== DnaJ homolog subfamily C member 30, mitochondrial (Dnajc30), Mus musculus [P59041] ==

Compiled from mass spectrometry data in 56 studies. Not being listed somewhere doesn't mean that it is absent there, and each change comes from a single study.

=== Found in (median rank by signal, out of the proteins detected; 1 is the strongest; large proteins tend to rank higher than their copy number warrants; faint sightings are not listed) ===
• right ventricle | #1200 of 4800 (2 studies, 910 to 1500)
• MIN6 cells | #1900 of 8300 (1 study)
• left ventricle | #1700 of 4800 (3 studies, 810 to 2600)
• heart left ventricle | #2200 of 5000 (1 study)
• astrocytes | #2300 of 5500 (1 study)
• cardiomyocytes | #2700 of 5800 (2 studies, 2100 to 3400)
• soleus muscle | #2600 of 4800 (3 studies, 2200 to 3000)
• heart | #2700 of 4900 (12 studies, middle half 2400 to 3100)
• liver | #3600 of 8600 (5 studies, 2000 to 5200)
• brown adipose tissue | #3100 of 6000 (5 studies, 2600 to 4300)
• hippocampus | #3500 of 7300 (3 studies, 3500 to 5200)
• kidney | #3500 of 7000 (6 studies, 1900 to 4500)
• hepatocytes | #3800 of 7100 (2 studies, 2700 to 5000)
• adipose tissue | #3700 of 6500 (1 study)
• kidney glomerulus | #4500 of 8800 (1 study)
• pancreatic islets | #4500 of 8500 (2 studies, 3500 to 5500)
• hypothalamus | #4000 of 6700 (2 studies, 3400 to 4700)
• cerebral cortex | #4500 of 7800 (2 studies, 3400 to 5500)
• brain | #4800 of 7900 (4 studies, 3700 to 5900)
• primary neurons | #5200 of 9200 (1 study)
• pancreas | #5400 of 7900 (1 study)
• thalamus | #5800 of 8800 (1 study)
• cortical neurons | #5800 of 8600 (1 study)
• striatum | #5900 of 8800 (1 study)

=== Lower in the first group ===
• anti-CD40 (40 h) vs naive — B cells purified from lymph nodes of adult C57BL/6 mice — 2.5x (n=3)
• anti-CD40 + IL-4 (40 h) vs naive — B cells purified from lymph nodes of adult C57BL/6 mice — 5.7x (n=3)
• anti-IgM + anti-CD40 (40 h) vs naive — B cells purified from lymph nodes of adult C57BL/6 mice — 2.3x (n=3)
• anti-IgM + IL-4 (40 h) vs naive — B cells purified from lymph nodes of adult C57BL/6 mice — 6.7x (n=3)
• germline Ucp1 knockout vs wild type — brown adipose tissue of adult mice — 1.4x (n=8)
• heterozygous Chchd10 mutant knock-in vs wild type — heart tissue of mice — 1.4x (n=4)
• hepatocyte Tsc1 knockout with RagA GTP vs wild type — livers of adult female mice after 24 h fasting — 1.4x (n=4)
• cerulein-induced acute pancreatitis vs sham — pancreas of mice — 1.5x (n=6)

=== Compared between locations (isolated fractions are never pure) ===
• kidney vs brain — Mus musculus — 1.6x higher (n=2)